Title: Proteins co-purifying with HA-tagged hepatitis B virus core protein from human HepG2-NTCP hepatoma cells

Hepatitis B virus core protein (HBc) builds the viral capsid and takes part in RNA packaging, reverse transcription and virion release, and it can carry ubiquitin. Human HepG2 hepatoma cells engineered to express the viral entry receptor NTCP were transiently transfected with HA-tagged HBc or with an empty vector. Both were treated with the proteasome inhibitor MG132 before lysis. Anti-HA pull-downs, eluted with HA peptide, were compared between the two.

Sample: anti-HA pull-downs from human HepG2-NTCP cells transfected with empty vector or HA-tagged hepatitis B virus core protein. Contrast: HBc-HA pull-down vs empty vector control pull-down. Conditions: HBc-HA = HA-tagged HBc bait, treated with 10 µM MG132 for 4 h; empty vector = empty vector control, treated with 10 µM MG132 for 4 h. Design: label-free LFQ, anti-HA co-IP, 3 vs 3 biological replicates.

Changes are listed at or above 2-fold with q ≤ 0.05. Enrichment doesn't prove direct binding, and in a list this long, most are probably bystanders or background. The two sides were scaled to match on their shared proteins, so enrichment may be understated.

Of 929 proteins tested, 300 were enriched.

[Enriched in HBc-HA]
- SRSF10 Serine/arginine-rich splicing factor 10 [O75494]	340-fold, 3/3 agree
- PKP3 Plakophilin-3 [Q9Y446]	240-fold, 3/3 agree
- PSMC1 26S proteasome regulatory subunit 4 [P62191]	150-fold, 3/3 agree
- CCT3 T-complex protein 1 subunit gamma [P49368]	130-fold, 3/3 agree
- RBMX RNA-binding motif protein, X chromosome [P38159]	100-fold, 3/3 agree
- PSMC2 26S proteasome regulatory subunit 7 [P35998]	100-fold, 3/3 agree
- C1QBP Complement component 1 Q subcomponent-binding protein, mitochondrial [Q07021]	97-fold, 3/3 agree
- PSMD13 26S proteasome non-ATPase regulatory subunit 13 [Q9UNM6]	91-fold, 3/3 agree
- TCP1 T-complex protein 1 subunit alpha [P17987]	81-fold, 3/3 agree
- PSMD11 26S proteasome non-ATPase regulatory subunit 11 [O00231]	69-fold, 3/3 agree
- SQSTM1 Sequestosome-1 [Q13501]	62-fold, 3/3 agree
- PSMD2 26S proteasome non-ATPase regulatory subunit 2 [Q13200]	57-fold, 3/3 agree
- CCT4 T-complex protein 1 subunit delta [P50991]	55-fold, 3/3 agree
- PSMD3 26S proteasome non-ATPase regulatory subunit 3 [O43242]	54-fold, 3/3 agree
- CCT8 T-complex protein 1 subunit theta [P50990]	44-fold, 3/3 agree
- CCT7 T-complex protein 1 subunit eta [Q99832]	43-fold, 3/3 agree
- PRRC2A Protein PRRC2A [P48634]	36-fold, 3/3 agree
- PSMD6 26S proteasome non-ATPase regulatory subunit 6 [Q15008]	34-fold, 3/3 agree
- STIP1 Stress-induced-phosphoprotein 1 [P31948]	33-fold, 3/3 agree
- PSMD12 26S proteasome non-ATPase regulatory subunit 12 [O00232]	32-fold, 3/3 agree
- IPO4 Importin-4 [Q8TEX9]	30-fold, 3/3 agree
- PSMC5 26S proteasome regulatory subunit 8 [P62195]	29-fold, 3/3 agree
- PSMD4 26S proteasome non-ATPase regulatory subunit 4 [P55036]	29-fold, 3/3 agree
- ATXN10 Ataxin-10 [Q9UBB4]	29-fold, 3/3 agree
- SORBS3 Vinexin [O60504]	26-fold, 3/3 agree
- PSME1 Proteasome activator complex subunit 1 [Q06323]	26-fold, 3/3 agree
- PSMD1 26S proteasome non-ATPase regulatory subunit 1 [Q99460]	25-fold, 3/3 agree
- PSME2 Proteasome activator complex subunit 2 [Q9UL46]	21-fold, 3/3 agree
- PSMD7 26S proteasome non-ATPase regulatory subunit 7 [P51665]	20-fold, 3/3 agree
- PSMA1 Proteasome subunit alpha type-1 [P25786]	20-fold, 3/3 agree
- PSMB4 Proteasome subunit beta type-4 [P28070]	19-fold, 3/3 agree
- PSMC3 26S proteasome regulatory subunit 6A [P17980]	18-fold, 3/3 agree
- CSNK1D Casein kinase I isoform delta [P48730]	17-fold, 3/3 agree
- PSMC6 26S proteasome regulatory subunit 10B [P62333]	16-fold, 3/3 agree
- CCT5 T-complex protein 1 subunit epsilon [P48643]	15-fold, 3/3 agree
- MAP4 Microtubule-associated protein 4 [P27816]	15-fold, 3/3 agree
- PSMA3 Proteasome subunit alpha type-3 [P25788]	15-fold, 3/3 agree
- RNF126 E3 ubiquitin-protein ligase RNF126 [Q9BV68]	15-fold, 3/3 agree
- PSMB1 Proteasome subunit beta type-1 [P20618]	13-fold, 3/3 agree
- RPS27A/UBA52 Ubiquitin-ribosomal protein eS31 fusion protein [P62979]	13-fold, 3/3 agree
- CCT2 T-complex protein 1 subunit beta [P78371]	13-fold, 3/3 agree
- CCT6A T-complex protein 1 subunit zeta [P40227]	13-fold, 3/3 agree
- NFX1 Transcriptional repressor NF-X1 [Q12986]	12-fold, 3/3 agree
- RTCB RNA-splicing ligase RtcB homolog [Q9Y3I0]	12-fold, 3/3 agree
- PSMB3 Proteasome subunit beta type-3 [P49720]	11-fold, 3/3 agree
- PSMA5 Proteasome subunit alpha type-5 [P28066]	11-fold, 3/3 agree
- SPATS2L SPATS2-like protein [Q9NUQ6]	10-fold, 3/3 agree
- FUBP3 Far upstream element-binding protein 3 [Q96I24]	8.5-fold, 3/3 agree
- PSMA4 Proteasome subunit alpha type-4 [P25789]	8.5-fold, 3/3 agree
- GCN1 Stalled ribosome sensor GCN1 [Q92616]	8.3-fold, 3/3 agree
- PSMB6 Proteasome subunit beta type-6 [P28072]	8.3-fold, 3/3 agree
- PSMB7 Proteasome subunit beta type-7 [Q99436]	8-fold, 3/3 agree
- PSMA2 Proteasome subunit alpha type-2 [P25787]	8-fold, 3/3 agree
- PEG10 Retrotransposon-derived protein PEG10 [Q86TG7]	7.8-fold, 3/3 agree
- PSMA6 Proteasome subunit alpha type-6 [P60900]	7.7-fold, 3/3 agree
- PSMB2 Proteasome subunit beta type-2 [P49721]	7.4-fold, 3/3 agree
- PSMC4 26S proteasome regulatory subunit 6B [P43686]	7.2-fold, 3/3 agree
- PSMB5 Proteasome subunit beta type-5 [P28074]	7.2-fold, 3/3 agree
- PSMA7 Proteasome subunit alpha type-7 [O14818]	7.2-fold, 3/3 agree
- PPIA Peptidyl-prolyl cis-trans isomerase A [P62937]	7-fold, 3/3 agree
- DDOST Dolichyl-diphosphooligosaccharide--protein glycosyltransferase 48 kDa subunit [P39656]	5.9-fold, 3/3 agree
- COPG1 Coatomer subunit gamma-1 [Q9Y678]	5.7-fold, 3/3 agree
- FASN Fatty acid synthase [P49327]	5.7-fold, 3/3 agree
- VCP Transitional endoplasmic reticulum ATPase [P55072]	5.6-fold, 3/3 agree
- HNRNPA0 Heterogeneous nuclear ribonucleoprotein A0 [Q13151]	5.2-fold, 3/3 agree
- SRSF3 Serine/arginine-rich splicing factor 3 [P84103]	5-fold, 3/3 agree
- AKR1C1/AKR1C2 Aldo-keto reductase family 1 member C1 [Q04828]	5-fold, 3/3 agree
- SHB SH2 domain-containing adapter protein B [Q15464]	4.7-fold, 3/3 agree
- SRSF1 Serine/arginine-rich splicing factor 1 [Q07955]	4.7-fold, 3/3 agree
- BAG2 BAG family molecular chaperone regulator 2 [O95816]	4.6-fold, 3/3 agree
- DUSP9 Dual specificity protein phosphatase 9 [Q99956]	4.4-fold, 3/3 agree
- SRPK1 SRSF protein kinase 1 [Q96SB4]	4.4-fold, 3/3 agree
- STAU1 Double-stranded RNA-binding protein Staufen homolog 1 [O95793]	4.2-fold, 3/3 agree
- ACSL5 Long-chain-fatty-acid--CoA ligase 5 [Q9ULC5]	4.1-fold, 3/3 agree
- SLC16A1 Monocarboxylate transporter 1 [P53985]	4.1-fold, 3/3 agree
- NOMO1/NOMO3/NOMO2 BOS complex subunit NOMO1 [Q15155]	4.1-fold, 3/3 agree
- MYBBP1A Myb-binding protein 1A [Q9BQG0]	4-fold, 3/3 agree
- CAMSAP3 Calmodulin-regulated spectrin-associated protein 3 [Q9P1Y5]	4-fold, 3/3 agree
- BSG Basigin [P35613]	3.9-fold, 3/3 agree
- RCN2 Reticulocalbin-2 [Q14257]	3.8-fold, 3/3 agree
- SNW1 SNW domain-containing protein 1 [Q13573]	3.8-fold, 3/3 agree
- HSPA8 Heat shock cognate 71 kDa protein [P11142]	3.7-fold, 3/3 agree
- CAD Multifunctional protein CAD [P27708]	3.6-fold, 3/3 agree
- SSR1 Translocon-associated protein subunit alpha [P43307]	3.6-fold, 3/3 agree
- PEG3 Paternally-expressed gene 3 protein [Q9GZU2]	3.5-fold, 3/3 agree
- MRPL14 Large ribosomal subunit protein uL14m [Q6P1L8]	3.5-fold, 3/3 agree
- TUBG1/TUBG2 Tubulin gamma-1 chain [P23258]	3.4-fold, 3/3 agree
- RBM14 RNA-binding protein 14 [Q96PK6]	3.3-fold, 3/3 agree
- GNAS Guanine nucleotide-binding protein G(s) subunit alpha isoforms short [P63092]	3.3-fold, 3/3 agree
- CRIP1 Cysteine-rich protein 1 [P50238]	3.3-fold, 3/3 agree
- RPL36 Large ribosomal subunit protein eL36 [Q9Y3U8]	3.3-fold, 3/3 agree
- TARDBP TAR DNA-binding protein 43 [Q13148]	3.2-fold, 3/3 agree
- DNAJA1 DnaJ homolog subfamily A member 1 [P31689]	3.2-fold, 3/3 agree
- COPB1 Coatomer subunit beta [P53618]	3.2-fold, 3/3 agree
- RPL24 Large ribosomal subunit protein eL24 [P83731]	3-fold, 3/3 agree
- DNAJA2 DnaJ homolog subfamily A member 2 [O60884]	3-fold, 3/3 agree
- NAP1L4 Nucleosome assembly protein 1-like 4 [Q99733]	2.9-fold, 3/3 agree
- SLC3A2 Amino acid transporter heavy chain SLC3A2 [P08195]	2.9-fold, 3/3 agree
- RPL4 Large ribosomal subunit protein uL4 [P36578]	2.9-fold, 3/3 agree
- HSP90AB1 Heat shock protein HSP 90-beta [P08238]	2.9-fold, 3/3 agree
- SRSF7 Serine/arginine-rich splicing factor 7 [Q16629]	2.8-fold, 3/3 agree
- NAP1L1 Nucleosome assembly protein 1-like 1 [P55209]	2.8-fold, 3/3 agree
- YTHDF2 YTH domain-containing family protein 2 [Q9Y5A9]	2.8-fold, 3/3 agree
- CKAP4 Cytoskeleton-associated protein 4 [Q07065]	2.8-fold, 3/3 agree
- RPL7 Large ribosomal subunit protein uL30 [P18124]	2.8-fold, 3/3 agree
- FBL rRNA 2'-O-methyltransferase fibrillarin [P22087]	2.8-fold, 3/3 agree
- COPA Coatomer subunit alpha [P53621]	2.7-fold, 3/3 agree
- LRRC59 Leucine-rich repeat-containing protein 59 [Q96AG4]	2.7-fold, 3/3 agree
- DDX3Y ATP-dependent RNA helicase DDX3Y [O15523]	2.7-fold, 3/3 agree
- SUN2 SUN domain-containing protein 2 [Q9UH99]	2.7-fold, 3/3 agree
- RANGAP1 Ran GTPase-activating protein 1 [P46060]	2.6-fold, 3/3 agree
- RPL14 Large ribosomal subunit protein eL14 [P50914]	2.6-fold, 3/3 agree
- ACAA1 3-ketoacyl-CoA thiolase, peroxisomal [P09110]	2.6-fold, 3/3 agree
- RPS27 Small ribosomal subunit protein eS27 [P42677]	2.6-fold, 3/3 agree
- DPM1 Dolichol-phosphate mannosyltransferase subunit 1 [O60762]	2.6-fold, 3/3 agree
- RPL13A Large ribosomal subunit protein uL13 [P40429]	2.6-fold, 3/3 agree
- MPDU1 Mannose-P-dolichol utilization defect 1 protein [O75352]	2.6-fold, 3/3 agree
- MOV10 Helicase MOV-10 [Q9HCE1]	2.5-fold, 3/3 agree
- SEC61A1 Protein transport protein Sec61 subunit alpha isoform 1 [P61619]	2.5-fold, 3/3 agree
- HSPB1 Heat shock protein beta-1 [P04792]	2.5-fold, 3/3 agree
- UPF1 Regulator of nonsense transcripts 1 [Q92900]	2.5-fold, 3/3 agree
- RPN2 Dolichyl-diphosphooligosaccharide--protein glycosyltransferase subunit 2 [P04844]	2.5-fold, 3/3 agree
- RPL3 Large ribosomal subunit protein uL3 [P39023]	2.5-fold, 3/3 agree
- SRSF2/SRSF8 Serine/arginine-rich splicing factor 2 [Q01130]	2.5-fold, 2/2 agree
- HSP90AA1 Heat shock protein HSP 90-alpha [P07900]	2.4-fold, 3/3 agree
- NOP56 Nucleolar protein 56 [O00567]	2.4-fold, 3/3 agree
- ASGR1 Asialoglycoprotein receptor 1 [P07306]	2.4-fold, 3/3 agree
- THRAP3 Thyroid hormone receptor-associated protein 3 [Q9Y2W1]	2.4-fold, 3/3 agree
- RPS27L Ribosomal protein eS27-like [Q71UM5]	2.4-fold, 3/3 agree
- SLC25A3 Solute carrier family 25 member 3 [Q00325]	2.4-fold, 3/3 agree
- RPL18A Large ribosomal subunit protein eL20 [Q02543]	2.4-fold, 3/3 agree
- KHDRBS1 KH domain-containing, RNA-binding, signal transduction-associated protein 1 [Q07666]	2.4-fold, 3/3 agree
- UNC13B Protein unc-13 homolog B [O14795]	2.3-fold, 3/3 agree
- RPN1 Dolichyl-diphosphooligosaccharide--protein glycosyltransferase subunit 1 [P04843]	2.3-fold, 3/3 agree
- HSPA1B/HSPA1A Heat shock 70 kDa protein 1B [P0DMV9]	2.3-fold, 3/3 agree
- RPL10A Large ribosomal subunit protein uL1 [P62906]	2.3-fold, 3/3 agree
- DDX3X ATP-dependent RNA helicase DDX3X [O00571]	2.3-fold, 3/3 agree
- TOLLIP Toll-interacting protein [Q9H0E2]	2.3-fold, 3/3 agree
- SLC16A3 Monocarboxylate transporter 4 [O15427]	2.3-fold, 3/3 agree
- RPL8 Large ribosomal subunit protein uL2 [P62917]	2.3-fold, 3/3 agree
- RPL18 Large ribosomal subunit protein eL18 [Q07020]	2.3-fold, 3/3 agree
- RPL13 Large ribosomal subunit protein eL13 [P26373]	2.3-fold, 3/3 agree
- RPL6 Large ribosomal subunit protein eL6 [Q02878]	2.2-fold, 3/3 agree
- RPL7L1 Ribosomal protein uL30-like [Q6DKI1]	2.2-fold, 3/3 agree
- DHCR7 7-dehydrocholesterol reductase [Q9UBM7]	2.2-fold, 3/3 agree
- TUBB8 Tubulin beta-8 chain [Q3ZCM7]	2.2-fold, 3/3 agree
- EIF4E Eukaryotic translation initiation factor 4E [P06730]	2.2-fold, 3/3 agree
- HNRNPM Heterogeneous nuclear ribonucleoprotein M [P52272]	2.2-fold, 3/3 agree
- RPL28 Large ribosomal subunit protein eL28 [P46779]	2.2-fold, 3/3 agree
- TECR Very-long-chain enoyl-CoA reductase [Q9NZ01]	2.2-fold, 3/3 agree
- RPL32 Large ribosomal subunit protein eL32 [P62910]	2.1-fold, 3/3 agree
- FUS RNA-binding protein FUS [P35637]	2.1-fold, 3/3 agree
- EPRS1 Bifunctional glutamate/proline--tRNA ligase [P07814]	2.1-fold, 3/3 agree
- NOP58 Nucleolar protein 58 [Q9Y2X3]	2.1-fold, 3/3 agree
- IGF2BP2 Insulin-like growth factor 2 mRNA-binding protein 2 [Q9Y6M1]	2.1-fold, 3/3 agree
- CLK3 Dual specificity protein kinase CLK3 [P49761]	2.1-fold, 3/3 agree
- HSPD1 60 kDa heat shock protein, mitochondrial [P10809]	2-fold, 3/3 agree
- BCLAF1 Bcl-2-associated transcription factor 1 [Q9NYF8]	2-fold, 3/3 agree
- RPL34 Large ribosomal subunit protein eL34 [P49207]	2-fold, 3/3 agree
- HNRNPF Heterogeneous nuclear ribonucleoprotein F [P52597]	2-fold, 3/3 agree
- EIF3M Eukaryotic translation initiation factor 3 subunit M [Q7L2H7]	2-fold, 3/3 agree
- ATP1A1 Sodium/potassium-transporting ATPase subunit alpha-1 [P05023]	2-fold, 3/3 agree

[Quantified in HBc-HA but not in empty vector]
- MEX3D RNA-binding protein MEX3D [Q86XN8]	3/3 replicates
- BIRC6 Dual E2 ubiquitin-conjugating enzyme/E3 ubiquitin-protein ligase BIRC6 [Q9NR09]	3/3 replicates
- BAG6 Large proline-rich protein BAG6 [P46379]	3/3 replicates
- UBR4 E3 ubiquitin-protein ligase UBR4 [Q5T4S7]	3/3 replicates
- UBR5 E3 ubiquitin-protein ligase UBR5 [O95071]	3/3 replicates
- SLTM SAFB-like transcription modulator [Q9NWH9]	3/3 replicates
- NCOA5 Nuclear receptor coactivator 5 [Q9HCD5]	3/3 replicates
- PCNT Pericentrin [O95613]	3/3 replicates
- RBPMS RNA-binding protein with multiple splicing [Q93062]	3/3 replicates
- UBL4A Ubiquitin-like protein 4A [P11441]	3/3 replicates
- MLF2 Myeloid leukemia factor 2 [Q15773]	3/3 replicates
- SPTY2D1 Protein SPT2 homolog [Q68D10]	3/3 replicates
- NKD1 Protein naked cuticle homolog 1 [Q969G9]	3/3 replicates
- TCF20 Transcription factor 20 [Q9UGU0]	3/3 replicates
- GET4 Golgi to ER traffic protein 4 homolog [Q7L5D6]	3/3 replicates
- HSPBP1 Hsp70-binding protein 1 [Q9NZL4]	3/3 replicates
- MSI2 RNA-binding protein Musashi homolog 2 [Q96DH6]	3/3 replicates
- ZC2HC1A Zinc finger C2HC domain-containing protein 1A [Q96GY0]	3/3 replicates
- ZNF638 Zinc finger protein 638 [Q14966]	3/3 replicates
- CLASP2 CLIP-associating protein 2 [O75122]	3/3 replicates
- RBM15 RNA-binding protein 15 [Q96T37]	3/3 replicates
- HECTD1 E3 ubiquitin-protein ligase HECTD1 [Q9ULT8]	3/3 replicates
- UCHL5 Ubiquitin carboxyl-terminal hydrolase isozyme L5 [Q9Y5K5]	3/3 replicates
- RANBP2 E3 SUMO-protein ligase RanBP2 [P49792]	3/3 replicates
- GTSE1 G2 and S phase-expressed protein 1 [Q9NYZ3]	3/3 replicates
- MAGED1 Melanoma-associated antigen D1 [Q9Y5V3]	3/3 replicates
- UBR2 E3 ubiquitin-protein ligase UBR2 [Q8IWV8]	3/3 replicates
- ZNF318 Zinc finger protein 318 [Q5VUA4]	3/3 replicates
- UBE2O (E3-independent) E2 ubiquitin-conjugating enzyme [Q9C0C9]	3/3 replicates
- EIF4G2 Eukaryotic translation initiation factor 4 gamma 2 [P78344]	3/3 replicates
- POLDIP3 Polymerase delta-interacting protein 3 [Q9BY77]	3/3 replicates
- DNAJB6 DnaJ homolog subfamily B member 6 [O75190]	3/3 replicates
- PHRF1 PHD and RING finger domain-containing protein 1 [Q9P1Y6]	3/3 replicates
- FAF2 FAS-associated factor 2 [Q96CS3]	3/3 replicates
- PAK4 Serine/threonine-protein kinase PAK 4 [O96013]	3/3 replicates
- KEAP1 Kelch-like ECH-associated protein 1 [Q14145]	3/3 replicates
- PDCL3 Phosducin-like protein 3 [Q9H2J4]	3/3 replicates
- SND1 Staphylococcal nuclease domain-containing protein 1 [Q7KZF4]	3/3 replicates
- PLEKHA7 Pleckstrin homology domain-containing family A member 7 [Q6IQ23]	3/3 replicates
- TAF15 TATA-binding protein-associated factor 2N [Q92804]	3/3 replicates
- CSE1L Exportin-2 [P55060]	3/3 replicates
- GAS2L3 GAS2-like protein 3 [Q86XJ1]	3/3 replicates
- RAVER1 Ribonucleoprotein PTB-binding 1 [A0A087WZ13]	3/3 replicates
- A1CF APOBEC1 complementation factor [Q9NQ94]	3/3 replicates
- LUZP1 Leucine zipper protein 1 [Q86V48]	3/3 replicates
- RITA1 RBPJ-interacting and tubulin-associated protein 1 [Q96K30]	3/3 replicates
- CHCHD2/CHCHD2P9 Coiled-coil-helix-coiled-coil-helix domain-containing protein 2 [Q9Y6H1]	3/3 replicates
- CDK5RAP2 CDK5 regulatory subunit-associated protein 2 [Q96SN8]	3/3 replicates
- PKP2 Plakophilin-2 [Q99959]	3/3 replicates
- BAG5 BAG family molecular chaperone regulator 5 [Q9UL15]	3/3 replicates
- CRIPT Cysteine-rich PDZ-binding protein [Q9P021]	3/3 replicates
- NEK1 Serine/threonine-protein kinase Nek1 [Q96PY6]	3/3 replicates
- DNAJB1 DnaJ homolog subfamily B member 1 [P25685]	3/3 replicates
- RHBDF2 Inactive rhomboid protein 2 [Q6PJF5]	3/3 replicates
- ATP2A2 Sarcoplasmic/endoplasmic reticulum calcium ATPase 2 [P16615]	3/3 replicates
- MAGED2 Melanoma-associated antigen D2 [Q9UNF1]	3/3 replicates
- PPP6R1 Serine/threonine-protein phosphatase 6 regulatory subunit 1 [Q9UPN7]	3/3 replicates
- ADRM1 Proteasomal ubiquitin receptor ADRM1 [Q16186]	3/3 replicates
- ATXN2 Ataxin-2 [Q99700]	3/3 replicates
- HTRA2 Serine protease HTRA2, mitochondrial [O43464]	3/3 replicates
- EDF1 Endothelial differentiation-related factor 1 [O60869]	3/3 replicates
- CC2D1A Coiled-coil and C2 domain-containing protein 1A [Q6P1N0]	3/3 replicates
- HLA-C HLA class I histocompatibility antigen, C alpha chain [P10321]	3/3 replicates
- FKBP1A Peptidyl-prolyl cis-trans isomerase FKBP1A [P62942]	3/3 replicates
- TDRD3 Tudor domain-containing protein 3 [Q9H7E2]	3/3 replicates
- PEBP1 Phosphatidylethanolamine-binding protein 1 [P30086]	3/3 replicates
- DHCR24 Delta(24)-sterol reductase [Q15392]	3/3 replicates
- PPHLN1 Periphilin-1 [Q8NEY8]	3/3 replicates
- KCMF1 E3 ubiquitin-protein ligase KCMF1 [Q9P0J7]	3/3 replicates
- RAD23A UV excision repair protein RAD23 homolog A [P54725]	3/3 replicates
- IPO7 Importin-7 [O95373]	3/3 replicates
- ABCE1 ATP-binding cassette sub-family E member 1 [P61221]	3/3 replicates
- MRPS12 Small ribosomal subunit protein uS12m [O15235]	3/3 replicates
- PSRC1 Proline/serine-rich coiled-coil protein 1 [Q6PGN9]	3/3 replicates
- DNAJA3 DnaJ homolog subfamily A member 3, mitochondrial [Q96EY1]	3/3 replicates
- MAGI1 Membrane-associated guanylate kinase, WW and PDZ domain-containing protein 1 [Q96QZ7]	3/3 replicates
- SENP6 Sentrin-specific protease 6 [Q9GZR1]	3/3 replicates
- RBPMS2 RNA-binding protein with multiple splicing 2 [Q6ZRY4]	3/3 replicates
- NBR1 Next to BRCA1 gene 1 protein [Q14596]	3/3 replicates
- PTBP3 Polypyrimidine tract-binding protein 3 [O95758]	3/3 replicates
- ACSL4 Long-chain-fatty-acid--CoA ligase 4 [O60488]	3/3 replicates
- MBNL3 Muscleblind-like protein 3 [Q9NUK0]	3/3 replicates
- SLAIN2 SLAIN motif-containing protein 2 [Q9P270]	3/3 replicates
- CHD1 Chromodomain-helicase-DNA-binding protein 1 [O14646]	3/3 replicates
- SLF2 SMC5-SMC6 complex localization factor protein 2 [Q8IX21]	3/3 replicates
- TCAF1 TRPM8 channel-associated factor 1 [Q9Y4C2]	3/3 replicates
- CFAP97 Cilia- and flagella-associated protein 97 [Q9P2B7]	3/3 replicates
- ABHD10 Palmitoyl-protein thioesterase ABHD10, mitochondrial [Q9NUJ1]	3/3 replicates
- CKAP2L Cytoskeleton-associated protein 2-like [Q8IYA6]	3/3 replicates
- PSMD5 26S proteasome non-ATPase regulatory subunit 5 [Q16401]	3/3 replicates
- USP11 Ubiquitin carboxyl-terminal hydrolase 11 [P51784]	3/3 replicates
- TIMM50 Mitochondrial import inner membrane translocase subunit TIM50 [Q3ZCQ8]	3/3 replicates
- PIN1 Peptidyl-prolyl cis-trans isomerase NIMA-interacting 1 [Q13526]	3/3 replicates
- CKAP2 Cytoskeleton-associated protein 2 [Q8WWK9]	3/3 replicates
- RBMXL1 RNA binding motif protein, X-linked-like-1 [Q96E39]	3/3 replicates
- DECR1 2,4-dienoyl-CoA reductase [(3E)-enoyl-CoA-producing], mitochondrial [Q16698]	3/3 replicates
- RAI1 Retinoic acid-induced protein 1 [Q7Z5J4]	3/3 replicates
- RNF181 E3 ubiquitin-protein ligase RNF181 [Q9P0P0]	3/3 replicates
- MTR Methionine synthase [Q99707]	3/3 replicates
- TOP3B DNA topoisomerase 3-beta-1 [O95985]	3/3 replicates
- HACD3 Very-long-chain (3R)-3-hydroxyacyl-CoA dehydratase 3 [Q9P035]	3/3 replicates
- RBM12B RNA-binding protein 12B [Q8IXT5]	3/3 replicates
- SGTA Small glutamine-rich tetratricopeptide repeat-containing protein alpha [O43765]	3/3 replicates
- FAM98A Protein FAM98A [Q8NCA5]	3/3 replicates
- CELF1 CUGBP Elav-like family member 1 [Q92879]	3/3 replicates
- LASP1 LIM and SH3 domain protein 1 [Q14847]	3/3 replicates
- RNF31 E3 ubiquitin-protein ligase RNF31 [Q96EP0]	3/3 replicates
- BRAT1 Integrator complex assembly factor BRAT1 [Q6PJG6]	3/3 replicates
- RARS1 Arginine--tRNA ligase, cytoplasmic [P54136]	3/3 replicates
- GBF1 Golgi-specific brefeldin A-resistance guanine nucleotide exchange factor 1 [Q92538]	3/3 replicates
- ELP1 Elongator complex protein 1 [O95163]	3/3 replicates
- ZC3H3 Zinc finger CCCH domain-containing protein 3 [Q8IXZ2]	3/3 replicates
- CCDC137 Coiled-coil domain-containing protein 137 [Q6PK04]	3/3 replicates
- MMS19 MMS19 nucleotide excision repair protein homolog [Q96T76]	3/3 replicates
- OS9 Protein OS-9 [Q13438]	3/3 replicates
- BAIAP2L2 BAR/IMD domain-containing adapter protein 2-like 2 [Q6UXY1]	3/3 replicates
- RING1 E3 ubiquitin-protein ligase RING1 [Q06587]	3/3 replicates
- PDZD11 PDZ domain-containing protein 11 [Q5EBL8]	3/3 replicates
- CKS1B Cyclin-dependent kinases regulatory subunit 1 [P61024]	3/3 replicates
- PFDN2 Prefoldin subunit 2 [Q9UHV9]	3/3 replicates
- ARHGEF40 Rho guanine nucleotide exchange factor 40 [Q8TER5]	3/3 replicates
- ZRANB2 Zinc finger Ran-binding domain-containing protein 2 [O95218]	3/3 replicates
- ANKHD1 Ankyrin repeat and KH domain-containing protein 1 [Q8IWZ3]	3/3 replicates
- TOMM34 Mitochondrial import receptor subunit TOM34 [Q15785]	3/3 replicates
- SURF4 Surfeit locus protein 4 [O15260]	3/3 replicates
- CDH1 Cadherin-1 [P12830]	3/3 replicates
- XPO1 Exportin-1 [O14980]	3/3 replicates
- MYL12A/MYL12B Myosin regulatory light chain 12A [P19105]	3/3 replicates
- CCAR2 Cell cycle and apoptosis regulator protein 2 [Q8N163]	3/3 replicates
- RRS1 Ribosome biogenesis regulatory protein homolog [Q15050]	3/3 replicates
- RBM7 RNA-binding protein 7 [Q9Y580]	3/3 replicates
- DNAJB2 DnaJ homolog subfamily B member 2 [P25686]	3/3 replicates
- MARS1 Methionine--tRNA ligase, cytoplasmic [P56192]	3/3 replicates
- CPT1A Carnitine O-palmitoyltransferase 1, liver isoform [P50416]	3/3 replicates
- NUFIP2 FMR1-interacting protein NUFIP2 [Q7Z417]	3/3 replicates
- UBQLN4 Ubiquilin-4 [Q9NRR5]	3/3 replicates
- ST13P4/ST13/ST13P5 Putative protein FAM10A4 [Q8IZP2]	3/3 replicates
- SAFB2 Scaffold attachment factor B2 [Q14151]	3/3 replicates

Many subunits of the 19S proteasome regulatory particle (PSMC and PSMD proteins) and of the PA28 activator (PSME1, PSME2) are strongly enriched with HBc, as are several subunits of the CCT/TRiC chaperonin and the autophagy receptor SQSTM1. The BAG6–UBL4A quality-control pair and the large E3 ligases UBR4, UBR5 and BIRC6 were detected only with the bait, which fits a capsid protein routed into ubiquitin-dependent turnover while proteasomes are blocked. The lysis buffer was mild, so many of these proteins may be indirect or weak partners rather than direct binders.